== Proteins of microdissected stroma surrounding healthy acinar tissue in human pancreatic ductal adenocarcinoma specimens (rows 1–223 of 2007) ==

Connective tissue regions bordering histologically healthy exocrine glands were microdissected from formalin-fixed, paraffin-embedded resections of untreated pancreatic ductal adenocarcinoma. Pancreatic stroma consists mainly of fibroblasts and the extracellular matrix they secrete, with blood vessels and immune cells.

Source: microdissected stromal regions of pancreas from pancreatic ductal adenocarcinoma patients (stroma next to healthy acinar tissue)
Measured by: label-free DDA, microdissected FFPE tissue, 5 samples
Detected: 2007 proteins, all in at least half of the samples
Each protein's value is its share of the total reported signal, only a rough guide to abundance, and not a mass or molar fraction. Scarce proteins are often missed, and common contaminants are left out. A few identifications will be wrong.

1. Collagen alpha-2(I) chain (COL1A2) [P08123] | 29%
2. Collagen alpha-1(I) chain (COL1A1) [P02452] | 14%
3. Fructose-bisphosphate aldolase A (ALDOA) [P04075] | 2.6%
4. Vimentin (VIM) [P08670] | 2.2%
5. Collagen alpha-1(III) chain (COL3A1) [P02461] | 2.1%
6. Hemoglobin subunit alpha (HBA1) [P69905] | 1.7%
7. Collagen alpha-1(XII) chain (COL12A1) [Q99715] | 1.5%
8. Inter-alpha-trypsin inhibitor heavy chain H1 (ITIH1) [P19827] | 1.4%
9. Actin, cytoplasmic 1 (ACTB) [P60709] | 1.1%
10. Hemoglobin subunit beta (HBB) [P68871] | 0.92%
11. Myosin-9 (MYH9) [P35579] | 0.82%
12. Histone H4 (H4C1) [P62805] | 0.81%
13. Actin-related protein 3 (ACTR3) [P61158] | 0.76%
14. Desmoplakin (DSP) [P15924] | 0.66%
15. Annexin A2 (ANXA2) [P07355] | 0.66%
16. Filamin-A (FLNA) [P21333] | 0.64%
17. T-complex protein 1 subunit beta (CCT2) [P78371] | 0.64%
18. Fibronectin (FN1) [P02751] | 0.54%
19. Complement C3 (C3) [P01024] | 0.53%
20. Protein disulfide-isomerase A2 (PDIA2) [Q13087] | 0.5%
21. D-3-phosphoglycerate dehydrogenase (PHGDH) [O43175] | 0.48%
22. Elongation factor 1-delta (EEF1D) [P29692] | 0.45%
23. Protein disulfide-isomerase (P4HB) [P07237] | 0.44%
24. Lumican (LUM) [P51884] | 0.44%
25. Collagen alpha-1(XIV) chain (COL14A1) [Q05707] | 0.42%
26. Isopentenyl-diphosphate Delta-isomerase 1 (IDI1) [Q13907] | 0.38%
27. Myosin-14 (MYH14) [Q7Z406] | 0.37%
28. Apolipoprotein A-I (APOA1) [P02647] | 0.36%
29. Calnexin (CANX) [P27824] | 0.35%
30. Large ribosomal subunit protein uL30 (RPL7) [P18124] | 0.34%
31. Collagen alpha-2(VI) chain (COL6A2) [P12110] | 0.34%
32. Transgelin (TAGLN) [Q01995] | 0.34%
33. Collagen alpha-1(VI) chain (COL6A1) [P12109] | 0.31%
34. Neuroblast differentiation-associated protein AHNAK (AHNAK) [Q09666] | 0.3%
35. Fibrinogen beta chain (FGB) [P02675] | 0.3%
36. Caldesmon (CALD1) [Q05682] | 0.27%
37. Versican core protein (VCAN) [P13611] | 0.27%
38. Histone H3.3 (H3-3A) [P84243] | 0.26%
39. Phosphoglycerate kinase 1 (PGK1) [P00558] | 0.26%
40. Fibrinogen alpha chain (FGA) [P02671] | 0.25%
41. Keratin, type I cytoskeletal 18 (KRT18) [P05783] | 0.24%
42. Neutral alpha-glucosidase AB (GANAB) [Q14697] | 0.24%
43. 14-3-3 protein epsilon (YWHAE) [P62258] | 0.24%
44. Protein S100-A11 (S100A11) [P31949] | 0.24%
45. Gelsolin (GSN) [P06396] | 0.23%
46. Endoplasmin (HSP90B1) [P14625] | 0.23%
47. Protein S100-A6 (S100A6) [P06703] | 0.23%
48. Fibrillin-1 (FBN1) [P35555] | 0.23%
49. Nucleolar transcription factor 1 (UBTF) [P17480] | 0.22%
50. 14-3-3 protein zeta/delta (YWHAZ) [P63104] | 0.21%
51. Serotransferrin (TF) [P02787] | 0.21%
52. Ribosome-binding protein 1 (RRBP1) [Q9P2E9] | 0.21%
53. Prolargin (PRELP) [P51888] | 0.2%
54. Alpha-enolase (ENO1) [P06733] | 0.2%
55. Peroxiredoxin-2 (PRDX2) [P32119] | 0.2%
56. Alpha-1-antitrypsin (SERPINA1) [P01009] | 0.2%
57. EMILIN-1 (EMILIN1) [Q9Y6C2] | 0.2%
58. Ferritin light chain (FTL) [P02792] | 0.19%
59. Ras GTPase-activating-like protein IQGAP1 (IQGAP1) [P46940] | 0.19%
60. Ubiquitin-ribosomal protein eS31 fusion protein (RPS27A) [P62979] | 0.18%
61. Moesin (MSN) [P26038] | 0.18%
62. Immunoglobulin heavy constant alpha 1 (IGHA1) [P01876] | 0.18%
63. Basement membrane-specific heparan sulfate proteoglycan core protein (HSPG2) [P98160] | 0.18%
64. Talin-1 (TLN1) [Q9Y490] | 0.18%
65. Endoplasmic reticulum chaperone BiP (HSPA5) [P11021] | 0.18%
66. Myosin light polypeptide 6 (MYL6) [P60660] | 0.18%
67. Junction plakoglobin (JUP) [P14923] | 0.17%
68. Vinculin (VCL) [P18206] | 0.17%
69. Carboxypeptidase B (CPB1) [P15086] | 0.16%
70. Catalase (CAT) [P04040] | 0.16%
71. Glyceraldehyde-3-phosphate dehydrogenase (GAPDH) [P04406] | 0.16%
72. Fibrinogen gamma chain (FGG) [P02679] | 0.16%
73. Medium-chain specific acyl-CoA dehydrogenase, mitochondrial (ACADM) [P11310] | 0.15%
74. Annexin A5 (ANXA5) [P08758] | 0.15%
75. Protein S100-A9 (S100A9) [P06702] | 0.15%
76. Elongation factor 2 (EEF2) [P13639] | 0.15%
77. Mimecan (OGN) [P20774] | 0.15%
78. Peptidyl-prolyl cis-trans isomerase B (PPIB) [P23284] | 0.15%
79. Heat shock protein beta-1 (HSPB1) [P04792] | 0.15%
80. Annexin A6 (ANXA6) [P08133] | 0.15%
81. Inter-alpha-trypsin inhibitor heavy chain H2 (ITIH2) [P19823] | 0.14%
82. Triosephosphate isomerase (TPI1) [P60174] | 0.14%
83. 60 kDa heat shock protein, mitochondrial (HSPD1) [P10809] | 0.14%
84. Immunoglobulin lambda constant 2 (IGLC2) [P0DOY2] | 0.13%
85. Tropomyosin alpha-4 chain (TPM4) [P67936] | 0.13%
86. Serum amyloid P-component (APCS) [P02743] | 0.13%
87. Alpha-actinin-1 (ACTN1) [P12814] | 0.13%
88. Annexin A1 (ANXA1) [P04083] | 0.12%
89. Protein-glutamine gamma-glutamyltransferase 2 (TGM2) [P21980] | 0.12%
90. Elongation factor 1-alpha 1 (EEF1A1) [P68104] | 0.12%
91. Decorin (DCN) [P07585] | 0.11%
92. Histone H1.2 (H1-2) [P16403] | 0.11%
93. Myosin-11 (MYH11) [P35749] | 0.11%
94. Small ribosomal subunit protein uS5 (RPS2) [P15880] | 0.11%
95. Protein disulfide-isomerase A4 (PDIA4) [P13667] | 0.11%
96. Heat shock protein HSP 90-alpha (HSP90AA1) [P07900] | 0.11%
97. L-lactate dehydrogenase A chain (LDHA) [P00338] | 0.11%
98. Zinc-alpha-2-glycoprotein (AZGP1) [P25311] | 0.11%
99. Transketolase (TKT) [P29401] | 0.11%
100. ATP synthase F(1) complex subunit alpha, mitochondrial (ATP5F1A) [P25705] | 0.11%
101. Alpha-actinin-4 (ACTN4) [O43707] | 0.11%
102. Heat shock protein HSP 90-beta (HSP90AB1) [P08238] | 0.1%
103. Annexin A4 (ANXA4) [P09525] | 0.1%
104. Carboxypeptidase A1 (CPA1) [P15085] | 0.1%
105. Catenin alpha-1 (CTNNA1) [P35221] | 0.1%
106. Protein disulfide-isomerase A3 (PDIA3) [P30101] | 0.1%
107. Alpha-2-macroglobulin (A2M) [P01023] | 0.1%
108. Sodium/potassium-transporting ATPase subunit alpha-1 (ATP1A1) [P05023] | 0.1%
109. Spectrin beta chain, non-erythrocytic 1 (SPTBN1) [Q01082] | 0.099%
110. Cytoplasmic dynein 1 heavy chain 1 (DYNC1H1) [Q14204] | 0.097%
111. Pancreatic triacylglycerol lipase (PNLIP) [P16233] | 0.093%
112. Procollagen galactosyltransferase 1 (COLGALT1) [Q8NBJ5] | 0.088%
113. Tubulin beta chain (TUBB) [P07437] | 0.088%
114. Tubulin alpha-1A chain (TUBA1A) [Q71U36] | 0.088%
115. Cathepsin D (CTSD) [P07339] | 0.086%
116. Peptidyl-prolyl cis-trans isomerase A (PPIA) [P62937] | 0.086%
117. Sciellin (SCEL) [O95171] | 0.084%
118. Heterogeneous nuclear ribonucleoproteins A2/B1 (HNRNPA2B1) [P22626] | 0.083%
119. Galectin-1 (LGALS1) [P09382] | 0.083%
120. Coatomer subunit alpha (COPA) [P53621] | 0.082%
121. Keratin, type I cytoskeletal 19 (KRT19) [P08727] | 0.079%
122. Carbonic anhydrase 1 (CA1) [P00915] | 0.078%
123. Palladin (PALLD) [Q8WX93] | 0.078%
124. Serine/threonine-protein phosphatase 2A 65 kDa regulatory subunit A alpha isoform (PPP2R1A) [P30153] | 0.077%
125. Nucleolin (NCL) [P19338] | 0.076%
126. Mitochondrial 10-formyltetrahydrofolate dehydrogenase (ALDH1L2) [Q3SY69] | 0.075%
127. Succinate--CoA ligase [GDP-forming] subunit beta, mitochondrial (SUCLG2) [Q96I99] | 0.074%
128. Biglycan (BGN) [P21810] | 0.074%
129. MAP7 domain-containing protein 1 (MAP7D1) [Q3KQU3] | 0.073%
130. Peroxiredoxin-1 (PRDX1) [Q06830] | 0.072%
131. Thioredoxin domain-containing protein 5 (TXNDC5) [Q8NBS9] | 0.071%
132. Stress-induced-phosphoprotein 1 (STIP1) [P31948] | 0.071%
133. Haptoglobin (HP) [P00738] | 0.069%
134. Coactosin-like protein (COTL1) [Q14019] | 0.069%
135. Heat shock cognate 71 kDa protein (HSPA8) [P11142] | 0.068%
136. ATP synthase F(1) complex subunit beta, mitochondrial (ATP5F1B) [P06576] | 0.068%
137. Transgelin-2 (TAGLN2) [P37802] | 0.067%
138. Histone H1.0 (H1-0) [P07305] | 0.067%
139. Coronin-1A (CORO1A) [P31146] | 0.066%
140. Serpin H1 (SERPINH1) [P50454] | 0.065%
141. Microtubule-associated protein 4 (MAP4) [P27816] | 0.064%
142. Clusterin (CLU) [P10909] | 0.063%
143. Profilin-1 (PFN1) [P07737] | 0.063%
144. Dihydropyrimidinase-related protein 3 (DPYSL3) [Q14195] | 0.062%
145. Small ribosomal subunit protein uS3 (RPS3) [P23396] | 0.061%
146. Major vault protein (MVP) [Q14764] | 0.058%
147. Protein S100-A8 (S100A8) [P05109] | 0.057%
148. Glutathione S-transferase P (GSTP1) [P09211] | 0.057%
149. Nidogen-2 (NID2) [Q14112] | 0.056%
150. Apolipoprotein B-100 (APOB) [P04114] | 0.056%
151. Cofilin-1 (CFL1) [P23528] | 0.055%
152. Transitional endoplasmic reticulum ATPase (VCP) [P55072] | 0.055%
153. Protein S100-A4 (S100A4) [P26447] | 0.054%
154. Large ribosomal subunit protein uL10 (RPLP0) [P05388] | 0.054%
155. Staphylococcal nuclease domain-containing protein 1 (SND1) [Q7KZF4] | 0.054%
156. Dipeptidyl peptidase 3 (DPP3) [Q9NY33] | 0.054%
157. LIM and SH3 domain protein 1 (LASP1) [Q14847] | 0.054%
158. Glucose-6-phosphate isomerase (GPI) [P06744] | 0.053%
159. Heterogeneous nuclear ribonucleoprotein K (HNRNPK) [P61978] | 0.053%
160. Small ribosomal subunit protein eS1 (RPS3A) [P61247] | 0.052%
161. Ganglioside GM2 activator (GM2A) [P17900] | 0.052%
162. Small ribosomal subunit protein uS13 (RPS18) [P62269] | 0.052%
163. Collagen alpha-2(IV) chain (COL4A2) [P08572] | 0.052%
164. Proteasome subunit alpha type-3 (PSMA3) [P25788] | 0.052%
165. Filamin-B (FLNB) [O75369] | 0.052%
166. Transforming growth factor-beta-induced protein ig-h3 (TGFBI) [Q15582] | 0.051%
167. Secretogranin-1 (CHGB) [P05060] | 0.051%
168. Rab GDP dissociation inhibitor beta (GDI2) [P50395] | 0.05%
169. Clathrin heavy chain 1 (CLTC) [Q00610] | 0.05%
170. Myosin-10 (MYH10) [P35580] | 0.049%
171. Small ribosomal subunit protein uS4 (RPS9) [P46781] | 0.049%
172. Phosphoglucomutase-1 (PGM1) [P36871] | 0.049%
173. Alpha-1-antichymotrypsin (SERPINA3) [P01011] | 0.049%
174. Protein disulfide-isomerase A6 (PDIA6) [Q15084] | 0.049%
175. Lamin-B2 (LMNB2) [Q03252] | 0.048%
176. Trifunctional enzyme subunit beta, mitochondrial (HADHB) [P55084] | 0.048%
177. Small ribosomal subunit protein RACK1 (RACK1) [P63244] | 0.047%
178. Calreticulin (CALR) [P27797] | 0.047%
179. Immunoglobulin kappa constant (IGKC) [P01834] | 0.047%
180. Histone H2B type 2-F (H2BC18) [Q5QNW6] | 0.047%
181. Histidine ammonia-lyase (HAL) [P42357] | 0.046%
182. Vigilin (HDLBP) [Q00341] | 0.046%
183. Plakophilin-1 (PKP1) [Q13835] | 0.046%
184. Coatomer subunit delta (ARCN1) [P48444] | 0.045%
185. 14-3-3 protein beta/alpha (YWHAB) [P31946] | 0.045%
186. Collagen alpha-1(XI) chain (COL11A1) [P12107] | 0.045%
187. Peroxiredoxin-6 (PRDX6) [P30041] | 0.044%
188. Macrophage-capping protein (CAPG) [P40121] | 0.044%
189. Ceruloplasmin (CP) [P00450] | 0.043%
190. Large ribosomal subunit protein eL6 (RPL6) [Q02878] | 0.043%
191. Deoxynucleoside triphosphate triphosphohydrolase SAMHD1 (SAMHD1) [Q9Y3Z3] | 0.042%
192. Nucleophosmin (NPM1) [P06748] | 0.041%
193. Isocitrate dehydrogenase [NADP], mitochondrial (IDH2) [P48735] | 0.041%
194. Fibulin-1 (FBLN1) [P23142] | 0.041%
195. Antithrombin-III (SERPINC1) [P01008] | 0.04%
196. Leukocyte elastase inhibitor (SERPINB1) [P30740] | 0.04%
197. Collagen alpha-1(XVII) chain (COL17A1) [Q9UMD9] | 0.04%
198. Dermatopontin (DPT) [Q07507] | 0.04%
199. Elongation factor Tu, mitochondrial (TUFM) [P49411] | 0.04%
200. DNA-dependent protein kinase catalytic subunit (PRKDC) [P78527] | 0.04%
201. Transmembrane emp24 domain-containing protein 10 (TMED10) [P49755] | 0.04%
202. Fatty acid-binding protein 5 (FABP5) [Q01469] | 0.04%
203. Aldehyde dehydrogenase 1A1 (ALDH1A1) [P00352] | 0.039%
204. Cytoskeleton-associated protein 4 (CKAP4) [Q07065] | 0.039%
205. Lysozyme C (LYZ) [P61626] | 0.039%
206. Large ribosomal subunit protein eL15 (RPL15) [P61313] | 0.039%
207. Laminin subunit gamma-1 (LAMC1) [P11047] | 0.039%
208. Heterogeneous nuclear ribonucleoprotein M (HNRNPM) [P52272] | 0.038%
209. Transaldolase (TALDO1) [P37837] | 0.038%
210. Phosphatidylethanolamine-binding protein 1 (PEBP1) [P30086] | 0.037%
211. Malate dehydrogenase, mitochondrial (MDH2) [P40926] | 0.037%
212. Trifunctional enzyme subunit alpha, mitochondrial (HADHA) [P40939] | 0.037%
213. Eukaryotic translation initiation factor 4 gamma 1 (EIF4G1) [Q04637] | 0.036%
214. Plastin-2 (LCP1) [P13796] | 0.036%
215. Small ribosomal subunit protein eS4, X isoform (RPS4X) [P62701] | 0.036%
216. Alanine--tRNA ligase, cytoplasmic (AARS1) [P49588] | 0.036%
217. Pigment epithelium-derived factor (SERPINF1) [P36955] | 0.036%
218. Dolichyl-diphosphooligosaccharide--protein glycosyltransferase subunit 1 (RPN1) [P04843] | 0.036%
219. Splicing factor 3B subunit 3 (SF3B3) [Q15393] | 0.035%
220. Protein transport protein Sec23A (SEC23A) [Q15436] | 0.035%
221. Glucose-6-phosphate 1-dehydrogenase (G6PD) [P11413] | 0.035%
222. Septin-2 (SEPTIN2) [Q15019] | 0.035%
223. Thiol S-methyltransferase TMT1A (TMT1A) [Q9H8H3] | 0.035%

Fibrillar collagens I and III dominate, followed by other matrix components such as collagens VI, XII and XIV, lumican, versican, fibronectin and fibrillin-1. Blood proteins (hemoglobin, fibrinogen, complement C3, apolipoprotein A-I, inter-alpha-trypsin inhibitor) reflect blood within the tissue.